# LYPLA2 Acyl-protein thioesterase 2, Homo sapiens (entries 1 to 281 of 844)

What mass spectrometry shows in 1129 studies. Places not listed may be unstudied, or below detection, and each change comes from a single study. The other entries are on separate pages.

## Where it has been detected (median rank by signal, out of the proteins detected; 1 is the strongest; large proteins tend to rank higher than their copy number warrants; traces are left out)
blood outgrowth endothelial cells — rank 370 of 8300 (1 study)
stem cell-derived islets — rank 290 of 4700 (1 study)
lung endothelial cells — rank 390 of 8500 (1 study)
liver endothelial cells — rank 390 of 8400 (1 study)
kidney endothelial cells — rank 390 of 8500 (1 study)
brain endothelial cells — rank 420 of 8500 (1 study)
cardiac endothelial cells — rank 420 of 8400 (1 study)
organotypic epidermis — rank 430 of 6700 (1 study)
iPSC-derived dopaminergic neurons — rank 600 of 8800 (1 study)
hESC-derived organoids — rank 540 of 7200 (1 study)
blood — rank 380 of 3400 (1 study)
SK-MEL-239 cells — rank 460 of 4700 (1 study)
skin organoid epidermis — rank 600 of 7100 (1 study)
DAOY cells — rank 570 of 5900 (2 studies, 390 to 750)
intestinal organoid monolayers (Homo sapiens with microbial community) — rank 630 of 6300 (1 study)
endothelial colony forming cells — rank 770 of 8300 (1 study)
naive T cells — rank 620 of 5400 (1 study)
hepatic progenitor cells — rank 500 of 3400 (1 study)
bronchial epithelial cells (Homo sapiens with Severe acute respiratory syndrome coronavirus 2) — rank 660 of 5400 (1 study)
1321N1 cells — rank 950 of 11000 (1 study)
aortic endothelial cells — rank 710 of 6100 (2 studies, 400 to 1000)
C3A cells — rank 540 of 3400 (1 study)
pancreatic duct-like organoids — rank 680 of 5200 (2 studies, 590 to 760)
metastatic tumor — rank 430 of 2100 (1 study)
HEL92.1.7 cells — rank 730 of 5800 (1 study)
SiHa cells (Homo sapiens with Human papillomavirus type 16) — rank 600 of 3900 (1 study)
iPSC-derived myoblasts — rank 730 of 5700 (1 study)
pluripotent stem cell-derived neurons — rank 610 of 4100 (1 study)
bronchial epithelial cells (Homo sapiens with Severe acute respiratory syndrome-related coronavirus) — rank 710 of 5400 (1 study)
differentiated SH-SY5Y cells — rank 360 of 1300 (1 study)
circulating osteoprogenitor cells — rank 550 of 2900 (1 study)
induced neurons — rank 790 of 5900 (5 studies, 480 to 2400)
SK-MEL-28 cells — rank 890 of 7000 (2 studies, 870 to 910)
Merkel cell carcinoma xenograft tumor (Homo sapiens with Mus musculus) — rank 1100 of 11000 (1 study)
memory T cells — rank 800 of 5500 (1 study)
mature monocyte-derived dendritic cells (Homo sapiens with human herpesvirus 1) — rank 660 of 3800 (1 study)
H9 embryonic stem cells — rank 730 of 4600 (1 study)
IMR-90 cells — rank 940 of 7500 (1 study)
mature monocyte-derived dendritic cells — rank 670 of 3800 (1 study)
ACH-3P cells — rank 560 of 2600 (1 study)
SH-SY5Y cells — rank 940 of 7100 (15 studies, middle half 840 to 1600)
iPSC-derived neuronal cells — rank 980 of 7600 (1 study)
trophoblast stem cells — rank 820 of 5200 (2 studies, 680 to 960)
brain organoids (Homo sapiens with Oropouche virus) — rank 830 of 5200 (1 study)
cancer cell lines — rank 960 of 6900 (2 studies, 890 to 1000)
VL-17A cells — rank 910 of 6100 (1 study)
monocyte-derived mature dendritic cells — rank 740 of 3900 (1 study)
ChiPS4 cells — rank 750 of 3900 (1 study)
A375 cells — rank 930 of 5800 (15 studies, middle half 860 to 1500)
SK-MEL-2 cells — rank 990 of 6600 (1 study)
SaOS-2 cells — rank 1000 of 7000 (1 study)
cultured adipocytes — rank 970 of 6000 (1 study)
monocyte-derived mature dendritic cells (Homo sapiens with Human alphaherpesvirus 1) — rank 790 of 3900 (1 study)
Hep3B2.1-7 cells — rank 1000 of 6600 (1 study)
iPSC-derived midbrain dopaminergic neurons — rank 1000 of 6800 (2 studies, 810 to 1300)
A431 cells — rank 1100 of 7900 (3 studies, 1100 to 1900)
hepatocyte-like cells — rank 740 of 3300 (1 study)
mobilized peripheral blood CD34+ cells — rank 1200 of 8300 (1 study)
intestinal epithelial cell monolayers — rank 960 of 5500 (1 study)
mature monocyte-derived dendritic cells (Homo sapiens with human herpesvirus 2) — rank 800 of 3800 (1 study)
conventional CD4+ T cells — rank 720 of 3000 (1 study)
SD-1 cells — rank 1000 of 5700 (1 study)
iPSC-derived midbrain progenitor cells — rank 1100 of 6700 (1 study)
coronary artery endothelial cells — rank 860 of 3900 (4 studies, 740 to 1200)
kidney organoids — rank 860 of 3800 (2 studies, 810 to 900)
MM6 cells — rank 1100 of 5900 (1 study)
HEL cells — rank 1000 of 5500 (1 study)
A375R cells — rank 1000 of 5600 (1 study)
NCI-H2030 cells — rank 1000 of 5600 (2 studies, 670 to 1400)
OPM-2 cells — rank 1300 of 8100 (1 study)
EBC-1 cells — rank 990 of 5000 (2 studies, 940 to 1000)
RC-K8 cells — rank 1200 of 7800 (1 study)
OKF6/TERT1 cells — rank 910 of 4100 (1 study)
SW1463 cells — rank 1300 of 8600 (1 study)
monocyte-derived mature dendritic cells (Homo sapiens with Human alphaherpesvirus 2) — rank 880 of 3900 (1 study)
2102Ep cells — rank 800 of 3200 (1 study)
MCF7 and T47D cells — rank 1200 of 7400 (1 study)
HepAD38 cells — rank 940 of 4400 (1 study)
CD4+ CAR-T cells — rank 1000 of 5100 (1 study)
NCI-H838 cells — rank 800 of 3100 (1 study)
HT-29 cells — rank 1200 of 7500 (5 studies, 1000 to 1500)
low-grade serous ovarian carcinoma cell lines — rank 1100 of 5500 (1 study)
NBL-S cells — rank 900 of 3900 (1 study)
HUVEC — rank 1100 of 6300 (6 studies, 450 to 2400)
tumor — rank 1100 of 6200 (1 study)
CD4+CCR6+ T cells — rank 1000 of 5000 (1 study)
PL-21 cells — rank 1100 of 5700 (1 study)
ovarian tumor — rank 1200 of 7300 (3 studies, 1100 to 1500)
NT2-D1 cells — rank 1000 of 4800 (1 study)
pancreatic neuroendocrine neoplasm — rank 1200 of 7000 (1 study)
colorectal cancer organoids — rank 1200 of 6200 (3 studies, 840 to 1400)
SK-OV-3 cells — rank 930 of 3900 (3 studies, 590 to 1300)
OV81.2 cells — rank 1300 of 7200 (1 study)
SK-MEL-147 cells — rank 1300 of 8000 (1 study)
HepaRG cells — rank 700 of 2200 (3 studies, 690 to 1100)
leukemic stem/progenitor cells — rank 1300 of 7800 (1 study)
T2 cells — rank 1000 of 4700 (1 study)
AGS cells — rank 1100 of 5300 (3 studies, 910 to 1600)
SeAx cells — rank 890 of 3500 (1 study)
WM239A cells — rank 1300 of 7200 (1 study)
platelets — rank 870 of 3300 (4 studies, 730 to 1000)
regulatory T cells — rank 840 of 3100 (1 study)
LS180 cells — rank 1600 of 11000 (1 study)
iPSC-derived cardiomyocytes — rank 1200 of 6100 (6 studies, 350 to 2200)
Mono-Mac-6 cells — rank 1200 of 6000 (1 study)
SKOV3-IP1 cells — rank 1200 of 6300 (1 study)
LP-1 cells — rank 1400 of 8100 (1 study)
double-positive cells — rank 1200 of 5800 (1 study)
pluripotent stem cells — rank 1200 of 5600 (1 study)
N/TERT keratinocytes — rank 1100 of 4700 (1 study)
articular chondrocytes — rank 1300 of 7200 (1 study)
colon goblet cells — rank 1300 of 6800 (1 study)
MOLM-13 cells — rank 1100 of 4800 (4 studies, 630 to 3100)
kidney tubular epithelial cells — rank 1500 of 9200 (1 study)
BxPC-3 cells — rank 910 of 3300 (3 studies, 900 to 1100)
CD3+ T cells — rank 880 of 3100 (1 study)
H441 cells — rank 1400 of 7700 (2 studies)
cancer-associated fibroblasts — rank 1300 of 6700 (2 studies, 1200 to 1500)
tear fluid — rank 890 of 3100 (4 studies, 690 to 1300)
SKM-1 cells — rank 1200 of 6000 (1 study)
neurons — rank 1200 of 5800 (1 study)
UT-7 cells — rank 1200 of 5900 (1 study)
iPSC-derived astrocytes (Homo sapiens with JC polyomavirus) — rank 1400 of 7600 (1 study)
induced regulatory T cells — rank 960 of 3500 (1 study)
bronchial epithelial cells — rank 990 of 3700 (3 studies, 660 to 1200)
enteroids — rank 1300 of 6300 (1 study)
gastric cancer cell lines — rank 1400 of 7500 (1 study)
RPE1 cells — rank 1000 of 3800 (4 studies, 850 to 1200)
EOL-1 cells — rank 1300 of 5900 (1 study)
esophageal epithelium — rank 830 of 2500 (1 study)
induced pluripotent stem cells — rank 1400 of 7200 (19 studies, middle half 880 to 1600)
iPSC-derived cardiac cells — rank 1400 of 6800 (1 study)
KMS-34 cells — rank 1100 of 4700 (1 study)
iPSC-derived microglia — rank 1100 of 4300 (2 studies, 630 to 1600)
urothelial cells (Homo sapiens with BK polyomavirus) — rank 1500 of 7500 (1 study)
neural stem cell spheroids — rank 870 of 2600 (1 study)
hTERT RPE-1 cells — rank 1400 of 7100 (3 studies, 1200 to 2300)
MD55A3 cells — rank 1500 of 7700 (1 study)
naive pluripotent stem cells — rank 1100 of 4300 (1 study)
lymphoma cell lines — rank 1600 of 9100 (1 study)
2-cell embryo — rank 1300 of 6100 (1 study)
pancreatic stellate cells — rank 1100 of 4200 (1 study)
microglia — rank 1400 of 7200 (1 study)
urothelial cells — rank 1500 of 7500 (1 study)
BLM cells — rank 1500 of 7700 (1 study)
HT-1080 cells — rank 1200 of 5000 (5 studies, 770 to 1800)
iPSC-derived neurons — rank 1400 of 6600 (5 studies, 680 to 2100)
umbilical vein endothelial cells — rank 1200 of 5400 (5 studies, 170 to 2000)
transplanted colon organoids — rank 1200 of 4700 (1 study)
Ewing sarcoma cells — rank 1500 of 7300 (1 study)
lung adenocarcinoma cells — rank 1400 of 7100 (2 studies, 950 to 1900)
lentoid bodies — rank 1600 of 8700 (1 study)
RKO cells — rank 1300 of 5900 (7 studies, 710 to 2700)
skin tumor — rank 1400 of 6500 (1 study)
HPAF-II cells — rank 1100 of 3800 (2 studies, 970 to 1200)
SK-N-SH cells (Homo sapiens with Japanese encephalitis virus) — rank 990 of 3200 (1 study)
colorectal tumor — rank 1100 of 4000 (3 studies, 1000 to 1900)
embryonic stem cells — rank 1500 of 7100 (6 studies, 540 to 2800)
pancreatic tumor — rank 1500 of 7600 (3 studies, 960 to 2400)
SIG-M5 cells — rank 1400 of 5800 (1 study)
MDA-MB-468 cells — rank 1300 of 5600 (5 studies, 690 to 2100)
KG-1 cells — rank 1400 of 6000 (1 study)
THP-1 macrophages (Homo sapiens with Vaccinia virus) — rank 1500 of 7200 (1 study)
HBEC3-KT cells — rank 1200 of 4600 (1 study)
THP-1 macrophages — rank 1200 of 4800 (9 studies, middle half 940 to 1400)
HFF-1 cells (Homo sapiens with Monkeypox virus) — rank 990 of 3000 (1 study)
OCI-AML5 cells — rank 1400 of 5900 (1 study)
JeKo-1 cells — rank 1300 of 5500 (1 study)
gastric tumor tissue immune cells — rank 730 of 1600 (1 study)
germinal vesicle oocytes — rank 1400 of 6000 (1 study)
SEM cells — rank 1600 of 8100 (1 study)
Calu-3 cells (Homo sapiens with Severe acute respiratory syndrome coronavirus 2) — rank 1600 of 7400 (4 studies, 1400 to 1700)
KG-1a cells — rank 1400 of 6000 (1 study)
SNU-423 cells — rank 1500 of 6600 (1 study)
LPS141 cells — rank 1500 of 6600 (1 study)
chronic lymphocytic leukemia cells — rank 1100 of 3800 (3 studies, 1100 to 1900)
prostate — rank 1200 of 4700 (2 studies, 1200 to 1300)
gastric tumor tissue — rank 700 of 1500 (1 study)
epidermal keratinocytes — rank 930 of 2600 (2 studies, 400 to 1500)
telencephalic organoids — rank 1400 of 5900 (1 study)
SK-N-SH cells (Homo sapiens with West Nile virus) — rank 1000 of 3200 (1 study)
K029A cells — rank 1500 of 6600 (1 study)
THP-1 cells (Homo sapiens with Mycobacterium marinum) — rank 1000 of 3100 (1 study)
RS4;11 cells — rank 1400 of 5800 (1 study)
keratinocytes — rank 1200 of 4200 (5 studies, 950 to 1700)
ME-1 cells — rank 1400 of 5800 (1 study)
pancreatic cancer cell lines — rank 1100 of 3500 (1 study)
pericytes (Homo sapiens with Human immunodeficiency virus 1 with Severe acute respiratory syndrome coronavirus 2) — rank 1500 of 6500 (1 study)
HFFF2 cells (Homo sapiens with Human betaherpesvirus 5) — rank 1500 of 6800 (1 study)
T-ALL cells — rank 1600 of 7500 (1 study)
cortical organoids — rank 1300 of 4900 (4 studies, 1000 to 2200)
activated CD4+ T cells — rank 1100 of 3400 (1 study)
OE19 cells — rank 1100 of 3200 (1 study)
podocytes — rank 940 of 2400 (1 study)
HepG2 cells — rank 1500 of 6200 (19 studies, middle half 1300 to 1800)
SCaBER cells — rank 1400 of 5400 (1 study)
HUVEC-CS cells — rank 1500 of 5900 (1 study)
LM3 cells — rank 1400 of 5300 (1 study)
NB4 cells — rank 1300 of 4900 (2 studies, 970 to 1700)
colorectal adenoma — rank 1500 of 6300 (2 studies, 1100 to 2000)
NCI-H23 cells — rank 1500 of 6100 (2 studies, 610 to 2400)
HCT-15 cells — rank 1500 of 5900 (2 studies, 340 to 2600)
PLB-985 cells — rank 1500 of 5900 (1 study)
glioblastoma cells — rank 1600 of 6800 (4 studies, 560 to 4600)
AMO-1 cells — rank 1400 of 5300 (1 study)
SK-N-SH cells — rank 1100 of 3300 (1 study)
NLF cells — rank 1200 of 3600 (1 study)
PC-3 cells — rank 1600 of 6400 (9 studies, middle half 1400 to 1700)
LS1034 cells — rank 1700 of 7900 (1 study)
BeWo b30 cells — rank 1200 of 4000 (1 study)
EGI-1 cells — rank 1500 of 5800 (1 study)
Huh1 cells — rank 1500 of 5900 (2 studies, 1300 to 1700)
renal proximal tubular epithelial cells — rank 1700 of 7500 (1 study)
HPNE cells — rank 1400 of 4900 (1 study)
rectal cancer — rank 1200 of 4000 (1 study)
HEK293 Flp-In cells — rank 1800 of 8400 (1 study)
melanoma — rank 1700 of 7300 (3 studies, 710 to 2400)
pancreatic islets — rank 1300 of 4700 (3 studies, 1100 to 2500)
AsPC-1 cells — rank 1200 of 4000 (3 studies, 950 to 2800)
monocyte-derived macrophages — rank 1200 of 3400 (9 studies, middle half 960 to 1700)
patient-derived tumoroids — rank 1600 of 6600 (1 study)
dermal microvascular endothelial cells — rank 1600 of 6700 (2 studies, 1500 to 1700)
renal proximal tubular epithelial cells (Homo sapiens with BK polyomavirus) — rank 1700 of 7500 (1 study)
Huh7 cells (Homo sapiens with SARS coronavirus) — rank 1600 of 6500 (1 study)
teratoma — rank 1200 of 3400 (1 study)
HL-60 cells — rank 1500 of 5500 (4 studies, 650 to 3300)
breast tumor — rank 1300 of 4400 (6 studies, 870 to 1800)
Huh7 cells (Homo sapiens with MERS coronavirus) — rank 1700 of 6900 (1 study)
U937 cells — rank 1500 of 5400 (6 studies, 1000 to 2800)
THP-1 cells (Homo sapiens with Semliki Forest virus) — rank 1400 of 4900 (1 study)
T cells — rank 1100 of 3000 (5 studies, 490 to 2600)
MM.1S cells — rank 1500 of 5600 (8 studies, middle half 1200 to 2200)
A549-ACE2 cells (Homo sapiens with Severe acute respiratory syndrome-related coronavirus) — rank 1500 of 5700 (1 study)
OCI-AML2 cells — rank 1500 of 5200 (2 studies, 1400 to 1600)
neural progenitor cells — rank 1700 of 7300 (3 studies, 1200 to 2200)
pericytes (Homo sapiens with Severe acute respiratory syndrome coronavirus 2) — rank 1600 of 6500 (1 study)
bone marrow mesenchymal stromal cells — rank 1600 of 5800 (1 study)
thyroid gland — rank 1300 of 4100 (2 studies, 1200 to 1400)
cerebral organoids — rank 1600 of 6100 (7 studies, 800 to 3200)
ovarian clear cell carcinoma cells — rank 1600 of 6100 (1 study)
U1 cells (Homo sapiens with Human immunodeficiency virus 1) — rank 1600 of 6400 (1 study)
HaCaT cells — rank 1300 of 3900 (7 studies, 720 to 2000)
macrophages — rank 1300 of 3900 (1 study)
exocrine pancreas parenchyma — rank 1000 of 2500 (1 study)
synovial fibroblasts — rank 1600 of 6000 (1 study)
iPSC-derived podocytes — rank 1200 of 3400 (1 study)
pancreas — rank 1400 of 4500 (5 studies, 910 to 1600)
stem cell-derived cardiomyocyte aggregates — rank 1300 of 4000 (1 study)
ovarian carcinoma — rank 1400 of 4400 (1 study)
SK-N-SH cells (Homo sapiens with Severe acute respiratory syndrome coronavirus 2) — rank 1400 of 4600 (1 study)
bone marrow mesenchymal stem cells — rank 1100 of 2900 (2 studies, 830 to 1400)
colon — rank 1400 of 4400 (6 studies, 970 to 2100)
medulloblastoma — rank 1800 of 7700 (2 studies, 1700 to 2000)
Panc 10.05 cells — rank 1500 of 5500 (1 study)
low-density neutrophils — rank 1200 of 3200 (1 study)
QH cells — rank 1200 of 3500 (1 study)
iPS cells — rank 1200 of 3400 (5 studies, 990 to 1700)
aortic smooth muscle cells — rank 1500 of 5300 (1 study)
BJ fibroblasts — rank 1000 of 2500 (1 study)
patient-derived glioblastoma cells — rank 1300 of 4100 (1 study)
embryoid bodies — rank 1800 of 7200 (1 study)
RMG-1 cells — rank 1100 of 2500 (1 study)
lung — rank 1400 of 4700 (7 studies, 650 to 1900)
MUTZ-3 cells — rank 1400 of 4200 (1 study)
Panc-1 cells — rank 1600 of 5900 (7 studies, 200 to 2600)
MRC-5 cells (Homo sapiens with Simian adenovirus Y25 with Severe acute respiratory syndrome coronavirus 2) — rank 1600 of 5900 (1 study)
blood platelets — rank 1100 of 2600 (4 studies, 1000 to 1800)
LS174T cells — rank 1500 of 4700 (2 studies, 1300 to 1600)
MV4-11 cells — rank 1700 of 6300 (6 studies, 1200 to 2900)
left atrium — rank 1500 of 5300 (1 study)
KGN cells — rank 1400 of 4100 (3 studies, 1000 to 1400)
Kasumi-1 cells — rank 1400 of 4500 (3 studies, 1300 to 1700)
RPMI-8226 cells — rank 1700 of 6200 (2 studies, 1600 to 1700)
OECM-1 cells — rank 1700 of 6700 (1 study)
MCF10A cells — rank 1600 of 5600 (9 studies, middle half 1300 to 1700)
HPAC cells — rank 1000 of 2400 (3 studies, 980 to 1900)
head and neck squamous cell carcinoma tumor — rank 2000 of 9200 (1 study)
SNU-C5 cells (Homo sapiens with Escherichia coli) — rank 2000 of 9100 (1 study)
CD8+ T cell clones — rank 1100 of 2800 (1 study)
A549-ACE2 cells (Homo sapiens with Severe acute respiratory syndrome coronavirus 2) — rank 1600 of 5400 (2 studies, 1500 to 1600)
LUHMES cells — rank 1500 of 4700 (2 studies, 960 to 2000)